**rplT Large ribosomal subunit protein bL20, Bacillus subtilis**

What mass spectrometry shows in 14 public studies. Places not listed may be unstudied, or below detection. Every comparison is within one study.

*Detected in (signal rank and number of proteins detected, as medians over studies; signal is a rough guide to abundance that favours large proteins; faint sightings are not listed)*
cultured cells  #110 of 1600 (9 studies, middle half 90 to 200)
spores  #560 of 1500 (2 studies, 480 to 640)
spores and germinating cells  #640 of 1500 (1 study)

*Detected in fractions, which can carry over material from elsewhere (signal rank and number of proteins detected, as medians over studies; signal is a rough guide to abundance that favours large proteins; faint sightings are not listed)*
cultured cells, cytosol  #46 of 930 (2 studies, 19 to 74)
cultured cells, soluble fraction  #100 of 1700 (1 study)

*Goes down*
3% ethanol (60 min) vs untreated — Bacillus subtilis PY79 wild-type cells — 2.4-fold (n=3)
rsbRA and rsbS stop codons with other stressosome component deletions vs wild type, untreated — Bacillus subtilis PY79 cells with stop codons in rsbRA and rsbS and deletion of other stressosome components vs Bacillus subtilis PY79 wild-type cells — 1.5-fold (n=3)
transition phase vs late exponential phase, wild type — Bacillus subtilis 168 cells grown in LB — 2.2-fold (n=4)